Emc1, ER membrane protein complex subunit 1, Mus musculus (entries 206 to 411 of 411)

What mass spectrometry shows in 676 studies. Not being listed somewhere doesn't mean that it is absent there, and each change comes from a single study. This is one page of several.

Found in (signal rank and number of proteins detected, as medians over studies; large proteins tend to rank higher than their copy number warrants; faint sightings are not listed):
- corpus callosum; rank 1900 of 5100 (2 studies, 1800 to 2100)
- visceral adipose tissue; rank 2100 of 6300 (2 studies, 1700 to 2600)
- Pfa1 cells; rank 1700 of 4100 (1 study)
- colon; rank 1700 of 3900 (9 studies, middle half 1600 to 1800)
- pancreatic epithelial cells; rank 2000 of 5400 (1 study)
- Paneth cells (Mus musculus with Salmonella enterica); rank 1800 of 4600 (1 study)
- pluripotent stem cells; rank 2300 of 7000 (1 study)
- dentate gyrus; rank 1900 of 4700 (1 study)
- testis; rank 2200 of 6600 (6 studies, 1000 to 5200)
- peritoneal macrophages; rank 2300 of 6800 (1 study)
- sciatic nerve; rank 2200 of 6400 (5 studies, 780 to 3100)
- lung neutrophils; rank 1700 of 4000 (2 studies, 1700 to 1800)
- liver sinusoidal endothelial cells; rank 2200 of 6500 (1 study)
- RAW264.7 cells (Mus musculus with Streptococcus suis); rank 1500 of 2800 (1 study)
- submandibular gland; rank 1700 of 3900 (1 study)
- Paneth cells; rank 1900 of 4600 (1 study)
- dorsal root ganglion macrophages; rank 1200 of 1900 (1 study)
- spermatogonia; rank 2200 of 5900 (2 studies, 1600 to 2700)
- striatum; rank 2100 of 5700 (7 studies, 1400 to 2600)
- bone marrow-derived macrophages (Mus musculus with Mycobacterium avium); rank 1300 of 2100 (1 study)
- right ventricle; rank 2000 of 4900 (3 studies, 1600 to 2100)
- pre-B cells; rank 1600 of 3100 (1 study)
- spinal cord; rank 2100 of 5300 (2 studies, 1100 to 3000)
- cultured hippocampal neurons; rank 1900 of 4400 (1 study)
- left ventricle; rank 2000 of 4900 (4 studies, 1900 to 2000)
- granulosa cells; rank 1600 of 3200 (1 study)
- lung adenocarcinoma cells; rank 2100 of 5500 (1 study)
- superior mesenteric artery; rank 1400 of 2400 (1 study)
- primary hepatocytes; rank 2000 of 4900 (2 studies, 1400 to 2700)
- Pfa1 embryonic fibroblasts; rank 1500 of 2800 (1 study)
- hippocampal CA pyramidal cell layer; rank 1800 of 3800 (1 study)
- hypothalamus; rank 2300 of 6200 (6 studies, 1700 to 3900)
- tendon; rank 1800 of 3600 (1 study)
- ventral tegmental area; rank 1700 of 3200 (1 study)
- pancreatic cancer cells; rank 2500 of 7100 (1 study)
- 3T3-L1 adipocytes; rank 1600 of 3000 (1 study)
- bone marrow neutrophils; rank 1900 of 4100 (2 studies, 1800 to 2000)
- kidney medullary cells; rank 2000 of 4200 (1 study)
- E0771 cells; rank 2300 of 6000 (1 study)
- embryonic stem cells; rank 2200 of 5000 (23 studies, middle half 1800 to 2500)
- neuroblastoma tumor; rank 2800 of 8200 (2 studies, 1700 to 3800)
- round spermatids; rank 2400 of 6100 (2 studies, 1700 to 3100)
- peritoneal mast cells; rank 2100 of 4700 (1 study)
- CT26 cells; rank 1400 of 2100 (1 study)
- naive CD8+ T cells; rank 2100 of 4700 (2 studies, 1800 to 2500)
- saliva; rank 1600 of 2700 (1 study)
- activated T cells; rank 1500 of 2300 (1 study)
- muscle satellite cells; rank 1600 of 2700 (1 study)
- calvaria; rank 2100 of 4600 (1 study)
- lung tumor; rank 2300 of 5000 (2 studies, 2000 to 2600)
- γδT17 cells; rank 2500 of 6100 (1 study)
- naive CD4+ T cells; rank 2100 of 4200 (2 studies, 2000 to 2200)
- neural stem cells; rank 2000 of 4000 (3 studies, 850 to 2100)
- blastocyst; rank 2100 of 4300 (4 studies, 1200 to 2900)
- tail tendon; rank 1600 of 2300 (1 study)
- cecum; rank 2100 of 4200 (1 study)
- forearm bone; rank 2600 of 6400 (1 study)
- Hoxb8-derived macrophages; rank 2200 of 4300 (1 study)
- cortical thymic epithelial cells; rank 1800 of 2900 (1 study)
- intestine; rank 2900 of 7600 (3 studies, 1400 to 4100)
- peritoneal exudate cells; rank 2300 of 4700 (1 study)
- aortic root; rank 1700 of 2400 (1 study)
- marginal zone B cells; rank 2400 of 4900 (1 study)
- splenic marginal zone B cells; rank 2400 of 4900 (1 study)
- sublingual gland; rank 2200 of 3900 (1 study)
- muscle-tendon junction; rank 2000 of 3400 (1 study)
- synovial fluid cells; rank 2000 of 3100 (1 study)
- pelvis; rank 2800 of 6100 (1 study)
- femur; rank 2800 of 6200 (1 study)
- dentate gyrus granule cell layer; rank 2200 of 3700 (1 study)
- morula; rank 2100 of 3300 (1 study)
- fetal liver HSPCs; rank 2300 of 3800 (1 study)
- pancreatic cancer organoids; rank 2700 of 5100 (1 study)
- cortex; rank 2800 of 5400 (2 studies, 2000 to 3500)
- bone marrow inflammatory monocytes; rank 3200 of 6700 (1 study)
- aorta; rank 2700 of 4400 (3 studies, 2000 to 2700)
- activated splenocytes; rank 2900 of 5000 (1 study)
- blood myeloid cells; rank 3200 of 6000 (1 study)
- CGR8 cells; rank 3600 of 6000 (1 study)
- nucleus accumbens; rank 3700 of 5400 (1 study)
- mast cells; rank 4300 of 6600 (1 study)

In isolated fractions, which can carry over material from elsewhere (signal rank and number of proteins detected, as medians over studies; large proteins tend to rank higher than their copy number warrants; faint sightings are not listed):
- kidney, integral membranes; rank 85 of 1700 (1 study)
- spleen, integral membranes; rank 100 of 2200 (1 study)
- intestine, integral membranes; rank 99 of 1900 (1 study)
- J774 macrophages, light membranes; rank 160 of 3100 (1 study)
- adipocytes, extracellular vesicles; rank 130 of 1800 (1 study)
- urinary bladder, integral membranes; rank 140 of 1800 (1 study)
- B16-F10 cells, protein aggregates; rank 130 of 1400 (1 study)
- neocortex, polysomes; rank 150 of 2000 (1 study)
- lung, integral membranes; rank 180 of 2200 (1 study)
- lung, extracellular vesicles; rank 220 of 2600 (1 study)
- neocortex, 80S ribosomes; rank 240 of 2200 (1 study)
- brain, membranes; rank 340 of 4300 (2 studies, 290 to 390)
- skeletal muscle, integral membranes; rank 180 of 1100 (1 study)
- kidney, extracted fraction; rank 270 of 2300 (1 study)
- heart, membranes; rank 490 of 4900 (1 study)
- placenta, extracellular vesicles; rank 250 of 1200 (1 study)
- embryonic stem cells, cell surface; rank 230 of 1000 (1 study)
- intestinal organoids, mitochondria; rank 380 of 2700 (1 study)
- forebrain, integral membranes; rank 330 of 1900 (1 study)
- GT1-7 cells, light organelle pellet; rank 440 of 3500 (1 study)
- brain, synaptic vesicles; rank 440 of 3100 (1 study)
- primary hepatocytes, insoluble fraction; rank 390 of 2200 (1 study)
- embryonic fibroblasts, membranes; rank 530 of 3700 (1 study)
- hippocampus, autophagic vesicles; rank 380 of 1800 (1 study)
- M1 myeloid leukemia cells, cell surface; rank 280 of 990 (1 study)
- bone marrow, membranes; rank 840 of 8500 (1 study)
- heart, integral membranes; rank 310 of 1100 (1 study)
- cerebral cortex, synaptoneurosomes; rank 910 of 8600 (1 study)
- brain, extracellular vesicles; rank 530 of 2900 (2 studies, 230 to 840)
- brain, pericentric heterochromatin; rank 530 of 2800 (1 study)
- T-cell blasts, exosomes; rank 570 of 3100 (1 study)
- liver, membranes; rank 470 of 1600 (1 study)
- bone marrow-derived macrophages, phagosomes; rank 560 of 2100 (1 study)
- brown adipocytes, mitochondria; rank 710 of 3200 (1 study)
- liver, cytoplasm; rank 1000 of 6600 (1 study)
- liver, mitochondria; rank 680 of 2700 (1 study)
- primary myoblasts, cytoplasm; rank 810 of 3800 (1 study)
- gastrocnemius muscle, soluble fraction; rank 860 of 4300 (1 study)
- mesothelial cells, membranes; rank 1000 of 6000 (1 study)
- GT1-7 cells, mitochondria; rank 780 of 3400 (1 study)
- brown adipose tissue, mitochondria; rank 890 of 4300 (1 study)
- small intestinal epithelial cells, membranes; rank 1100 of 6400 (1 study)
- pancreas, soluble fraction; rank 940 of 4000 (1 study)
- C2C12 cells, nucleus; rank 1200 of 5800 (1 study)
- E0771 LM2 cells, plasma membrane; rank 940 of 3300 (1 study)
- liver, nuclear extract; rank 1300 of 6500 (1 study)
- cerebral cortex, synaptosomes; rank 1300 of 6400 (2 studies, 980 to 1700)
- hippocampus, synaptosomes; rank 1300 of 6400 (2 studies, 1000 to 1600)
- pluripotent stem cells, chromatin; rank 1300 of 5600 (1 study)
- retina, membranes; rank 1100 of 4200 (1 study)
- hepatic stellate cells, membranes; rank 1100 of 3900 (1 study)
- embryonic stem cells, nucleus; rank 1600 of 6700 (1 study)
- striatum, synaptosomes; rank 1800 of 7800 (1 study)
- lung, nuclear extract; rank 1900 of 7400 (1 study)
- cortical neuron soma, soma; rank 1700 of 5800 (1 study)
- C2C12 cells, cytoplasm; rank 1900 of 6900 (1 study)
- kidney, nuclear extract; rank 2000 of 7200 (1 study)
- gonadal white adipocytes, culture medium; rank 2000 of 6900 (1 study)
- brain microvessels, microvascular fragments; rank 2700 of 9100 (1 study)

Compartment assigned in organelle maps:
- endoplasmic reticulum and golgi apparatus; E14TG2a cells
- endoplasmic reticulum; primary neurons

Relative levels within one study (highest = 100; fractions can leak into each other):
- left atrium 100, right atrium 86, right ventricle 78, left ventricle 36
- podocytes 100, mesangial cells 45, glomerular endothelial cells 41
- kidney 100, lung 34, thymus 16, spleen 12
- blastocyst 100, morula 35, 8-cell embryo 31, 4-cell embryo 23, down to late 1-cell embryo 18
- gonadal adipose tissue 100, subcutaneous white adipose tissue 78, bone marrow 62, brain 59, down to heart 26
- dorsal root ganglion 100, dorsal spinal cord 56, paw skin 53, sciatic nerve 43
- fractions of neural stem cells: nucleus 100, whole 60, cytosol 11
- fractions of 4T1 cells: motile vesicles 100, 2800 g pellet 60, blebbisomes 56, large extracellular vesicles 16, down to small extracellular vesicles 2

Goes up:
- LPS + IL-4 stimulation vs naive, in primary B cells from mouse lymph nodes, activated in culture: 1.8× (n=3)
- activated vs naive, in primary B cells from mouse lymph nodes: 1.8× (n=3)
- anti-CD40 + IL-4 (40 h) vs naive, in B cells purified from lymph nodes of adult C57BL/6 mice: 1.7× (n=3)
- anti-IgM (40 h) vs naive, in B cells purified from lymph nodes of adult C57BL/6 mice: 1.7× (n=3)
- anti-IgM + anti-CD40 (40 h) vs naive, in B cells purified from lymph nodes of adult C57BL/6 mice: 1.6× (n=3)
- anti-IgM + anti-CD40 + IL-4 (40 h) vs naive, in B cells purified from lymph nodes of adult C57BL/6 mice: 1.7× (n=3)
- anti-IgM + IL-4 (40 h) vs naive, in B cells purified from lymph nodes of adult C57BL/6 mice: 1.7× (n=3)
- blastocyst vs full-grown oocyte, in blastocysts from C57BL/6J female x PWK/PhJ male mice, cultured in vitro from 8-cell embryos vs full-grown oocytes of C57BL/6J female mice: 9.5× (n=2)
- Compound 27 Elovl1 inhibitor (5 days) vs vehicle, in cytoplasmic fraction of bone marrow cells from INR leukemic mice co-cultured with bone marrow endothelial cells: 1.7× (n=3)
- CD3/CD28 activation for 24 h vs non-stimulated, empty vector, in primary CD4+ T cells from mice transduced with an empty vector: 1.6× (n=4)
- CD3/CD28 activation for 48 h vs non-stimulated, empty vector, in primary CD4+ T cells from mice transduced with an empty vector: 1.6× (n=4)
- CYLD-deficient vs wild-type, day 3 of reprogramming, in mouse embryonic fibroblasts and early iPSC colonies during reprogramming with Yamanaka factors: 1.7× (n=3)
- CYLD-deficient vs wild-type, day 4 of reprogramming, in mouse embryonic fibroblasts and early iPSC colonies during reprogramming with Yamanaka factors: 1.5× (n=3)
- day 4 neutrophils vs day 0 progenitors, control cells, in neutrophils differentiated from mouse Hoxb8 cells for 4 days vs mouse Hoxb8 cell-derived progenitors, before differentiation: 1.6× (n=3)
- IgE, IL-4 and IL-33 vs untreated, in cultured primary mouse mast cells: 1.8× (n=4)
- osmotic stress (sucrose 450 mosm/L, 24 h) vs control medium, both mock transfected, in mouse embryonic fibroblast (MEF) cells: 1.6× (n=5)
- 4F mini-oocytes (day 21) vs in vivo fully grown oocytes, in oocyte-like cells (mini-oocytes) induced in culture from mouse embryonic stem cells vs fully grown oocytes collected from ovaries of mice: 2.1× (n=3)
- 8F mini-oocytes (day 21) vs in vivo fully grown oocytes, in oocyte-like cells (mini-oocytes) induced in culture from mouse embryonic stem cells vs fully grown oocytes collected from ovaries of mice: 2.2× (n=3)
- 24 h activation with anti-CD3/CD28 vs resting, young mice, in naive CD4+ T cells purified from spleens of mice: 3.3× (n=3)
- zygotene vs leptotene spermatocytes, in sorted male germ cells from mouse testis: 2× (n=3)
- hypoxia vs normoxia, wild type, in murine T cells: 1.5× (n=4)

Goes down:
- Emc3 knockout vs floxed control, in brown adipose tissue of mice: 4.7× (n=3)
- Tmed10 knockout vs non-targeting control sgRNA, in anti-CD3-activated CD8 T cells from spleens of OT-I/Cas9 mice, expanded in culture: 1.7× (n=6)
- XO vs XX wild type, in female 1.8 XX mouse embryonic stem cells: 1.5× (n=6)
- COX10 knockout vs wild type, in gastrocnemius muscle of adult male mice: 1.6× (n=3)
- heterozygous Chchd10 mutant knock-in vs wild type, in heart tissue of mice: 1.3× (n=4)
- LPS (6 h) vs untreated, in immortalized mouse macrophages (wild type): 1.6× (n=3)
- LPS (24 h) vs untreated, in immortalized mouse macrophages (wild type): 1.5× (n=3)
- LPS (6 h) vs untreated, in MARCKS knockout cells, in immortalized mouse macrophages with CRISPR MARCKS knockout: 1.5× (n=3)
- LPS (24 h) vs untreated, in MARCKS knockout cells, in immortalized mouse macrophages with CRISPR MARCKS knockout: 1.7× (n=3)
- unilateral ureteral obstruction vs sham operation, in kidney of adult mice: 2.7× (n=5)
- monocytic MDSC vs TAM, in purified monocytic myeloid-derived suppressor cells differentiated ex vivo from bone marrow of C57BL/6 mice vs ex vivo differentiated bone marrow-derived myeloid cells of C57BL/6 mice cultured in B16F0-MCSF conditioned medium: quantified only in TAM (n=3)
- valinomycin with oleic acid vs valinomycin alone, in mouse NIH-3T3 fibroblasts: 2.4× (n=3)
- postnatal day 5 vs day 2, in oocytes isolated from mouse ovaries: 1.7× (n=6)
- postnatal day 15 vs day 10, in oocytes isolated from mouse ovaries: 2.4× (n=6)

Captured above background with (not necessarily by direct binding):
- TurboID-expressing cells vs untransduced cells, both with biotin and PBS, in streptavidin pull-downs of biotinylated proteins from BV-2 mouse microglia expressing TurboID alone vs streptavidin pull-downs of biotinylated proteins from untransduced BV-2 mouse microglia: 19× (n=3)
- biotin added vs no biotin, after yeast cell uptake, in streptavidin pull-downs from mouse MuTuDC dendritic cells expressing TurboID-IRAP: quantified only in with biotin (n=4)

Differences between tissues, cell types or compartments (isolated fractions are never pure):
- MoVes vs small EVs, in extracellular vesicles from mouse 4T1 breast cancer cells: 58× higher (n=3)
- MoVes vs large EVs, in extracellular vesicles from mouse 4T1 breast cancer cells: 5.3× higher (n=3)
- pericentric heterochromatin vs whole nuclei, brain, in Mus musculus brain: 16× higher (n=3)
- brain capillary fraction vs whole brain lysate, in Mus musculus: 1.7× higher (n=4)
- isolated brain endothelial cells vs full brain tissue, in Mus musculus: 1.9× higher (n=4)
- dorsal spinal cord vs dorsal root ganglia, in Mus musculus: 1.8× lower (n=6)
- kidney vs liver, ZT4, in Mus musculus nuclear extract: 1.7× lower (n=3)
- kidney vs liver, ZT7, in Mus musculus nuclear extract: 2.3× lower (n=3)
- left atrium vs left ventricle, in heart tissue of mice: 2.6× higher (n=3)
- liver vs brain, in Mus musculus: 1.5× higher (n=2)
- lung vs kidney, in Mus musculus: 3.1× lower (n=3)
- lung vs liver, in Mus musculus membranes: 3.4× higher (n=3)
- lung vs liver, ZT7, in Mus musculus nuclear extract: 2.2× lower (n=3)
- nucleus vs cytosol, in mouse neural stem cells: 7.3× higher (n=4)
- pDC vs cDC1, in Mus musculus: 1.6× higher (n=4)
- pDC vs cDC2, in Mus musculus: 1.7× higher (n=4)
- podocytes vs endothelial cells, in Mus musculus: 2.5× higher (n=5)
- TIS vs parental cell lysate, in Mus musculus T-cell blasts: 7.9× lower (n=3)